**PC 16:0_20:4;O3**

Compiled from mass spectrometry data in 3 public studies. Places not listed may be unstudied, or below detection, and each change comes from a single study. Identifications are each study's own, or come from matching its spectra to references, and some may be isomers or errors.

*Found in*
* MDA-MB-231 cells (Homo sapiens)	1 study

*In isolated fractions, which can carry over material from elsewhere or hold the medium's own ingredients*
* skeletal muscle, mitochondria (Mus musculus)	1 study

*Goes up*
* human MDA-MB-231 breast cancer cells; 1 µM RSL3 vs DMSO, 4 h: 7.1× (n=3)
* human MDA-MB-231 breast cancer cells; 1 µM RSL3 vs DMSO, 6 h: 5.5× (n=3)
* human MDA-MB-231 breast cancer cells; 10 µM RSL3 vs DMSO, 4 h: 6.3× (n=3)
* human MDA-MB-231 breast cancer cells; 10 µM RSL3 vs DMSO, 6 h: 5.2× (n=3); this study has 2 more such comparisons
* human MDA-MB-231 breast cancer cells; 1 µM RSL3 (2 h) vs DMSO: 2.9× (n=6)
* human MDA-MB-231 breast cancer cells; 1 µM compound 1 (2 h) vs DMSO: 46× (n=3)
* human MDA-MB-231 breast cancer cells; 3 µM compound 1 (2 h) vs DMSO: 41× (n=3)
* human MDA-MB-231 breast cancer cells; 10 µM compound 1 (2 h) vs DMSO: 47× (n=3); this study has 3 more such comparisons

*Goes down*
* human MDA-MB-231 breast cancer cells; Zeb1 knockdown vs control shRNA, DMSO, 2 h: 7.4× (n=3)
* human MDA-MB-231 breast cancer cells; Zeb1 knockdown vs control shRNA, 1 µM RSL3, 2 h: 26× (n=3)
* human MDA-MB-231 breast cancer cells; RSL3 plus ferrostatin-1 vs RSL3 alone, 1 µM RSL3 for 2 h: 19× (n=3)